## Atg16l1 knockout versus wild-type mouse primary cortico-hippocampal neurons

Primary cortico-hippocampal neurons from mice with a floxed Atg16l1 gene and a tamoxifen-inducible Cre were given tamoxifen in vitro to delete Atg16l1, or ethanol vehicle as the control. Atg16l1 is needed to lipidate LC3/GABARAP proteins during autophagosome formation, so deleting it blocks canonical macroautophagy. Whole-cell lysates were compared by label-free mass spectrometry.

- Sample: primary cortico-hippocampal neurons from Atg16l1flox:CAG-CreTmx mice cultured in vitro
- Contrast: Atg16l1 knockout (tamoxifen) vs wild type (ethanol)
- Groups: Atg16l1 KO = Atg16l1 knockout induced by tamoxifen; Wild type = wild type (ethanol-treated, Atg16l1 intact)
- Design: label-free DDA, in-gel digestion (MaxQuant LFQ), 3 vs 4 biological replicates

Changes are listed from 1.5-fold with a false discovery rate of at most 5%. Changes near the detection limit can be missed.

Of 3704 proteins compared, 30 were higher and 4 lower in “Atg16l1 KO” than in “Wild type”.

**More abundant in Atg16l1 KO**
{"gene_name": "Mbp", "protein": "Myelin basic protein", "fold_change": "7.4x", "q": 0.0003}
{"gene_name": "Sqstm1", "protein": "Sequestosome-1", "fold_change": "4.5x", "q": 0.0003}
{"gene_name": "Steap4", "protein": "Metalloreductase STEAP4", "fold_change": "4.2x", "q": 0.0007}
{"gene_name": "Sec62", "protein": "Translocation protein SEC62", "fold_change": "4.1x", "q": 0.001}
{"gene_name": "Plp1", "protein": "Myelin proteolipid protein", "fold_change": "3.9x", "q": 0.002}
{"gene_name": "Prkar1a", "protein": "cAMP-dependent protein kinase type I-alpha regulatory subunit", "fold_change": "3.5x", "q": 0.0007}
{"gene_name": "Nqo1", "protein": "NAD(P)H dehydrogenase [quinone] 1", "fold_change": "3.1x", "q": 0.0004}
{"gene_name": "Ctps1", "protein": "CTP synthase 1", "fold_change": "2.6x", "q": 0.008}
{"gene_name": "Gabarapl2", "protein": "Gamma-aminobutyric acid receptor-associated protein-like 2", "fold_change": "2.5x", "q": 0.001}
{"gene_name": "Isg15", "protein": "Ubiquitin-like protein ISG15", "fold_change": "2.4x", "q": 0.02}
{"gene_name": "Gstm7", "protein": "Glutathione S-transferase Mu 7", "fold_change": "2.3x", "q": 0.02}
{"gene_name": "Cyb5a", "protein": "Cytochrome b5", "fold_change": "2x", "q": 0.001}
{"gene_name": "Cnp", "protein": "2',3'-cyclic-nucleotide 3'-phosphodiesterase", "fold_change": "2x", "q": 0.001}
{"gene_name": "Hacd3", "protein": "Very-long-chain (3R)-3-hydroxyacyl-CoA dehydratase 3", "fold_change": "1.9x", "q": 0.02}
{"gene_name": "Ugt1a6", "protein": "UDP-glucuronosyltransferase 1A6", "fold_change": "1.9x", "q": 0.02}
{"gene_name": "Rcn1", "protein": "Reticulocalbin-1", "fold_change": "1.9x", "q": 0.02}
{"gene_name": "Prkar1b", "protein": "cAMP-dependent protein kinase type I-beta regulatory subunit", "fold_change": "1.8x", "q": 0.02}
{"gene_name": "Tmt1a", "protein": "Methyltransferase like 7A1", "fold_change": "1.8x", "q": 0.03}
{"gene_name": "Ephx1", "protein": "Epoxide hydrolase 1", "fold_change": "1.8x", "q": 0.001}
{"gene_name": "S100a4", "protein": "Protein S100-A4", "fold_change": "1.7x", "q": 0.01}
{"gene_name": "Gabarapl1", "protein": "Gamma-aminobutyric acid receptor-associated protein-like 1", "fold_change": "1.7x", "q": 0.03}
{"gene_name": "Tppp3", "protein": "Tubulin polymerization-promoting protein family member 3", "fold_change": "1.7x", "q": 0.02}
{"gene_name": "Pdia4", "protein": "Protein disulfide-isomerase A4", "fold_change": "1.7x", "q": 0.01}
{"gene_name": "Vapb", "protein": "Vesicle-associated membrane protein-associated protein B", "fold_change": "1.7x", "q": 0.01}
{"gene_name": "Sacm1l", "protein": "Phosphatidylinositol-3-phosphatase SAC1", "fold_change": "1.6x", "q": 0.02}
{"gene_name": "Endod1", "protein": "Endonuclease domain-containing 1 protein", "fold_change": "1.6x", "q": 0.04}
{"gene_name": "G6pdx", "protein": "Glucose-6-phosphate 1-dehydrogenase X", "fold_change": "1.6x", "q": 0.02}
{"gene_name": "Ldhb", "protein": "L-lactate dehydrogenase B chain", "fold_change": "1.6x", "q": 0.04}
{"gene_name": "Ppib", "protein": "Peptidyl-prolyl cis-trans isomerase B", "fold_change": "1.5x", "q": 0.03}
{"gene_name": "Ganab", "protein": "Neutral alpha-glucosidase AB", "fold_change": "1.5x", "q": 0.01}

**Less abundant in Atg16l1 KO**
{"gene": "Vgf", "name": "Neurosecretory protein VGF", "fold_change": "3.4x", "q": 0.02}
{"gene": "Asah1", "name": "Acid ceramidase", "fold_change": "1.9x", "q": 0.01}
{"gene": "Stx6", "name": "Syntaxin-6", "fold_change": "1.8x", "q": 0.03}
{"gene": "Champ1", "name": "Chromosome alignment-maintaining phosphoprotein 1", "fold_change": "1.8x", "q": 0.04}

Proteins that are normally broken down by autophagy build up in the knockout: the cargo receptor Sqstm1/p62, the Atg8-family proteins Gabarapl1 and Gabarapl2, and ER proteins such as the ER-phagy receptor Sec62, Rcn1, Pdia4 and Vapb. Nqo1, Gstm7, Ugt1a6 and Ephx1 also rise, which fits Nrf2 activation as p62 accumulates. The oligodendrocyte proteins Mbp, Plp1 and Cnp are also higher, and this may reflect a change in glial make-up or a direct effect of tamoxifen, which the vehicle controls did not receive.